HEH2 – Inner nuclear membrane protein HEH2, Saccharomyces cerevisiae [Q03281]

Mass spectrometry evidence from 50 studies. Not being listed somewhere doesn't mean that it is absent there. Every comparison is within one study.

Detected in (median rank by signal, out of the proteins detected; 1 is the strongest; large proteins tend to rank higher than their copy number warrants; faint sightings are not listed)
* cultured cells	#2000 of 3800 (39 studies, middle half 1500 to 2400)

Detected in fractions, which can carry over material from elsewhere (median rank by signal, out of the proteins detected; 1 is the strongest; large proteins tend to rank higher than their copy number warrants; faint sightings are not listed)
* cultured cells, ER membranes, Elo3 immunoisolation	#180 of 2100 (1 study)
* cultured cells, carbonate-washed membranes	#300 of 2900 (1 study)
* cultured cells, pellet fraction (high molecular weight complexes)	#170 of 830 (1 study)
* cultured cells, ER membranes, Rtn1 immunoisolation	#300 of 1600 (1 study)
* cultured cells, soluble fraction	#380 of 1800 (1 study)
* cultured cells, insoluble fraction	#530 of 3000 (2 studies, 360 to 700)
* cultured cells, vacuolar membrane	#580 of 2600 (1 study)
* cultured cells, 6,000 g pellet	#750 of 4000 (1 study)
* cultured cells, mitochondria	#670 of 2800 (1 study)
* cultured cells, crude membranes	#810 of 3500 (1 study)
* cultured cells, nucleus	#970 of 3400 (1 study)
* cultured cells, chromatin	#1200 of 4600 (1 study)

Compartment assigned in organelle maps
* nuclear envelope	yeast cells

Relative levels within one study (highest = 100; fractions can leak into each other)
* fractions of cultured cells: ER membranes, Rtn1 immunoisolation 100, carbonate-washed membranes 55, crude membranes 22, whole 12
* fractions of cultured cells: 6,000 g pellet 100, 3,000 g pellet 63, 1,000 g pellet 28, 12,000 g pellet 22, down to 78,000 g pellet 2

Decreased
* Zeocin vs untreated, in wild-type cells [chromatin fraction of alpha-factor G1-arrested Saccharomyces cerevisiae cells]: 1.5x (n=3)
* 42 °C for 60 min vs 25 °C, Hsf1-depleted Msn2/4-deleted cells [Saccharomyces cerevisiae cells]: 3.3x (n=3)
* 37 °C for 60 min vs 25 °C, Hsf1-depleted Msn2/4-deleted cells [Saccharomyces cerevisiae cells]: 2.2x (n=3)
* Hsf1 depletion with Msn2/Msn4 deletion vs wild type, at 37 °C for 60 min [Saccharomyces cerevisiae cells]: 2x (n=3)
* 42 °C for 30 min vs 25 °C, Hsf1-depleted Msn2/4-deleted cells [Saccharomyces cerevisiae anchor-away strain cells]: 1.6x (n=3)
* 37 °C vs 23 °C in wild type [mitochondria isolated from Saccharomyces cerevisiae YPH499 cells]: 1.8x (n=4)

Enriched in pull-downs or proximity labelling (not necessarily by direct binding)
* eGFP-Atg8 pull-down (Ede1 AIM mutant) vs untagged control [anti-GFP pull-downs from rapamycin-treated Saccharomyces cerevisiae cells]: 2.3x (n=4)
* Pex3-TurboID pull-down vs control without TurboID, both with 100 µM biotin for 3 h [streptavidin pull-downs from Saccharomyces cerevisiae cells overexpressing Pex3 under the TEF1 promoter, grown in YPAD with biotin]: quantified only in Pex3-TurboID (n=3)
* Phb2-FLAG pull-down vs untagged wild-type control, LDS elution [anti-FLAG pull-downs from lysed mitochondria of Saccharomyces cerevisiae]: quantified only in Phb2-FLAG (n=3)

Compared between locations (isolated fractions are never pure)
* pellet vs supernatant fraction, unstressed [high-speed sedimentation fractions of cross-linked lysate of Saccharomyces cerevisiae cells expressing Myc-tagged Tpk3]: 2.4x higher (n=3)
* Elo3-isolated ER membranes vs whole cell lysate [Saccharomyces cerevisiae cells expressing Elo3 bait grown in SCD complete medium]: 17x higher (n=3)
* Rtn1-isolated ER membranes vs whole cell lysate [Saccharomyces cerevisiae cells expressing Rtn1 bait grown in SCD complete medium]: 8.3x higher (n=3)

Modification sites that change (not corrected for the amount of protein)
* S123 phosphorylation (Q03281): PKA inhibitor vs untreated, in exponential growth [Saccharomyces cerevisiae cells grown in SD medium]: 2.8x lower (n=3)
* S123 phosphorylation (Q03281): starvation vs exponential growth [Saccharomyces cerevisiae BY4741 cells]: quantified only in Exponential (n=2)
* S153 phosphorylation (Q03281): 8 days of starvation vs exponential growth, both untreated [Saccharomyces cerevisiae cells grown in SD medium]: quantified only in day 8 untreated (n=3)
* S158 phosphorylation (Q03281): starvation vs exponential growth [Saccharomyces cerevisiae BY4741 cells]: 2.1x lower (n=2)
* S205 phosphorylation (Q03281): heat shock vs exponential growth, both untreated [Saccharomyces cerevisiae cells grown in SD medium]: 5x higher (n=3)
* S221 phosphorylation (Q03281): nitrogen starvation vs exponential growth, wild type [Saccharomyces cerevisiae wild-type cells grown in synthetic dextrose complete medium]: 2.2x lower (n=6)
* S243 phosphorylation (Q03281): nitrogen starvation vs exponential growth, wild type [Saccharomyces cerevisiae wild-type cells grown in synthetic dextrose complete medium]: 7.2x higher (n=6)